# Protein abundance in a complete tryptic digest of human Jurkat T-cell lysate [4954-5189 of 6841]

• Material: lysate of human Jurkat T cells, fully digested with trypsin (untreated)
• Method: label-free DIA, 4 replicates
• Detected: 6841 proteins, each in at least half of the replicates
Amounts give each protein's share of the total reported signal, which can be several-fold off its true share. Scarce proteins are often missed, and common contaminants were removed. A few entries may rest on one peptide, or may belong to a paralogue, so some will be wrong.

4954. FARS2; 7 ppm
4955. MINDY1; 7 ppm
4956. IFRD1; 7 ppm
4957. KEAP1; 7 ppm
4958. SMAD5; 7 ppm
4959. SLC38A5; 7 ppm
4960. NTAQ1; 6.9 ppm
4961. RNF220; 6.9 ppm
4962. SLC16A7; 6.9 ppm
4963. RINL; 6.9 ppm
4964. CUX1; 6.9 ppm
4965. SMARCA1; 6.9 ppm
4966. TMEM184C; 6.9 ppm
4967. NLRC3; 6.9 ppm
4968. SMAD3; 6.9 ppm
4969. SRPRA; 6.9 ppm
4970. TNFRSF10B; 6.9 ppm
4971. DGUOK; 6.9 ppm
4972. CISD2; 6.9 ppm
4973. CCNA2; 6.9 ppm
4974. ZNRF1; 6.9 ppm
4975. NOL11; 6.9 ppm
4976. KAT5; 6.9 ppm
4977. POR; 6.9 ppm
4978. LIMCH1; 6.9 ppm
4979. RGCC; 6.9 ppm
4980. MED21; 6.9 ppm
4981. EMSY; 6.8 ppm
4982. TRIP11; 6.8 ppm
4983. SIRT2; 6.8 ppm
4984. ANKRD52; 6.8 ppm
4985. BHLHA15; 6.8 ppm
4986. CCNL1; 6.8 ppm
4987. TIFA; 6.8 ppm
4988. NAF1; 6.8 ppm
4989. FBXW5; 6.8 ppm
4990. OAS2; 6.8 ppm
4991. EFHD1; 6.8 ppm
4992. MRPL11; 6.8 ppm
4993. RRBP1; 6.8 ppm
4994. MRPL34; 6.8 ppm
4995. NOTCH1; 6.8 ppm
4996. OCRL; 6.8 ppm
4997. DGKQ; 6.8 ppm
4998. GEMIN8; 6.8 ppm
4999. IBA57; 6.8 ppm
5000. ADD2; 6.8 ppm
5001. UTP18; 6.8 ppm
5002. NEIL3; 6.8 ppm
5003. COIL; 6.8 ppm
5004. PVR; 6.8 ppm
5005. FKBP11; 6.8 ppm
5006. DENND3; 6.7 ppm
5007. CEP76; 6.7 ppm
5008. VARS2; 6.7 ppm
5009. PEX14; 6.7 ppm
5010. BBS2; 6.7 ppm
5011. SUPT7L; 6.7 ppm
5012. BRCA1; 6.7 ppm
5013. RAP2C; 6.7 ppm
5014. WDR45B; 6.7 ppm
5015. HCCS; 6.7 ppm
5016. LRRC49; 6.7 ppm
5017. ATF7IP; 6.7 ppm
5018. FRA10AC1; 6.7 ppm
5019. METTL17; 6.7 ppm
5020. ADPRM; 6.7 ppm
5021. NOL4L; 6.7 ppm
5022. RBM6; 6.7 ppm
5023. SQSTM1; 6.7 ppm
5024. ATXN2; 6.7 ppm
5025. CMC4; 6.7 ppm
5026. TPRG1L; 6.7 ppm
5027. SEPTIN3; 6.6 ppm
5028. LIN37; 6.6 ppm
5029. HEMK2; 6.6 ppm
5030. CCDC47; 6.6 ppm
5031. REPIN1; 6.6 ppm
5032. AKAP10; 6.6 ppm
5033. RP9; 6.6 ppm
5034. N4BP2; 6.6 ppm
5035. CTNNBIP1; 6.6 ppm
5036. BIN1; 6.6 ppm
5037. VCPKMT; 6.6 ppm
5038. CNOT4; 6.6 ppm
5039. TAGLN3; 6.6 ppm
5040. CXADR; 6.6 ppm
5041. PRKAR1B; 6.6 ppm
5042. POFUT2; 6.6 ppm
5043. COL7A1; 6.6 ppm
5044. RPAP2; 6.6 ppm
5045. MAGED1; 6.6 ppm
5046. RASGRP2; 6.6 ppm
5047. HDAC10; 6.6 ppm
5048. PLD3; 6.6 ppm
5049. MPHOSPH8; 6.6 ppm
5050. TECPR1; 6.6 ppm
5051. DMXL1; 6.6 ppm
5052. DNAJC5; 6.5 ppm
5053. FTSJ1; 6.5 ppm
5054. CYB5R1; 6.5 ppm
5055. RIMS3; 6.5 ppm
5056. HSPA13; 6.5 ppm
5057. TBCEL; 6.5 ppm
5058. MSH6; 6.5 ppm
5059. NFXL1; 6.5 ppm
5060. TFPT; 6.5 ppm
5061. JAK1; 6.5 ppm
5062. SNX30; 6.5 ppm
5063. ZNF22; 6.5 ppm
5064. MED31; 6.5 ppm
5065. MAGEA1; 6.5 ppm
5066. SVIL; 6.5 ppm
5067. CYLD; 6.5 ppm
5068. NCS1; 6.5 ppm
5069. FBXO46; 6.5 ppm
5070. SASS6; 6.5 ppm
5071. CTNNB1; 6.5 ppm
5072. FKBPL; 6.4 ppm
5073. DIS3L; 6.4 ppm
5074. PLK1; 6.4 ppm
5075. PRAG1; 6.4 ppm
5076. DENND1A; 6.4 ppm
5077. SNRNP35; 6.4 ppm
5078. FBXL20; 6.4 ppm
5079. KLHL11; 6.4 ppm
5080. TUBB3; 6.4 ppm
5081. NGDN; 6.4 ppm
5082. CIZ1; 6.4 ppm
5083. NPTN; 6.4 ppm
5084. MGST3; 6.4 ppm
5085. ESS2; 6.4 ppm
5086. PJA2; 6.4 ppm
5087. TMED1; 6.4 ppm
5088. ETFRF1; 6.4 ppm
5089. NSRP1; 6.3 ppm
5090. CHM; 6.3 ppm
5091. SLC39A10; 6.3 ppm
5092. LRRC8A; 6.3 ppm
5093. RPP25; 6.3 ppm
5094. RPS19BP1; 6.3 ppm
5095. TTPAL; 6.3 ppm
5096. URGCP; 6.3 ppm
5097. CAMKK2; 6.3 ppm
5098. ERICH1; 6.3 ppm
5099. SKA1; 6.3 ppm
5100. GNA11; 6.3 ppm
5101. DPH6; 6.3 ppm
5102. DCAKD; 6.3 ppm
5103. YEATS4; 6.3 ppm
5104. INO80; 6.3 ppm
5105. STYX; 6.3 ppm
5106. PIK3C2B; 6.3 ppm
5107. ZFP91; 6.3 ppm
5108. SS18L1; 6.2 ppm
5109. NHERF2; 6.2 ppm
5110. IFRD2; 6.2 ppm
5111. NTAN1; 6.2 ppm
5112. HAX1; 6.2 ppm
5113. MKRN3; 6.2 ppm
5114. TSC22D2; 6.2 ppm
5115. CASP10; 6.2 ppm
5116. RBL1; 6.2 ppm
5117. DST; 6.2 ppm
5118. PAWR; 6.2 ppm
5119. TDRD7; 6.2 ppm
5120. TAF1; 6.2 ppm
5121. AEBP2; 6.2 ppm
5122. CXCR4; 6.2 ppm
5123. ZCCHC4; 6.2 ppm
5124. YBX2; 6.2 ppm
5125. VAMP4; 6.1 ppm
5126. MUS81; 6.1 ppm
5127. PCGF5; 6.1 ppm
5128. PARP4; 6.1 ppm
5129. PMS1; 6.1 ppm
5130. MAU2; 6.1 ppm
5131. RAB12; 6.1 ppm
5132. ZBED1; 6.1 ppm
5133. ZNF511; 6.1 ppm
5134. ARMC9; 6.1 ppm
5135. CRTAP; 6.1 ppm
5136. DNAJB4; 6.1 ppm
5137. KGD4; 6.1 ppm
5138. EARS2; 6.1 ppm
5139. FBXO21; 6.1 ppm
5140. EMILIN1; 6.1 ppm
5141. USP12; 6.1 ppm
5142. USP25; 6.1 ppm
5143. RAP1GAP2; 6.1 ppm
5144. PLXNA1; 6.1 ppm
5145. ATXN1L; 6.1 ppm
5146. PPP1R21; 6.1 ppm
5147. ZFAND2B; 6 ppm
5148. PCCB; 6 ppm
5149. LRRC1; 6 ppm
5150. KCTD10; 6 ppm
5151. FBXW11; 6 ppm
5152. DENND11; 6 ppm
5153. CCDC59; 6 ppm
5154. RASSF7; 6 ppm
5155. CRELD2; 6 ppm
5156. CDC42BPA; 6 ppm
5157. RBKS; 6 ppm
5158. COQ3; 6 ppm
5159. RRN3; 5.9 ppm
5160. GTF3A; 5.9 ppm
5161. CCDC174; 5.9 ppm
5162. E2F3; 5.9 ppm
5163. ATG4C; 5.9 ppm
5164. PLOD3; 5.9 ppm
5165. ABL1; 5.9 ppm
5166. SHARPIN; 5.9 ppm
5167. SPEN; 5.9 ppm
5168. TNRC6B; 5.9 ppm
5169. CTBS; 5.9 ppm
5170. RDH14; 5.9 ppm
5171. LAMP3; 5.9 ppm
5172. NDUFB9; 5.9 ppm
5173. MTG1; 5.9 ppm
5174. COA4; 5.9 ppm
5175. NECTIN1; 5.9 ppm
5176. ZNF316; 5.9 ppm
5177. ATP6AP1; 5.9 ppm
5178. KLHL42; 5.9 ppm
5179. FBRS; 5.9 ppm
5180. NXT1; 5.9 ppm
5181. YBEY; 5.9 ppm
5182. BTN3A2; 5.9 ppm
5183. C9orf40; 5.9 ppm
5184. ARMCX3; 5.8 ppm
5185. TRAFD1; 5.8 ppm
5186. INO80B; 5.8 ppm
5187. ABRAXAS1; 5.8 ppm
5188. MIDEAS; 5.8 ppm
5189. FAM221A; 5.8 ppm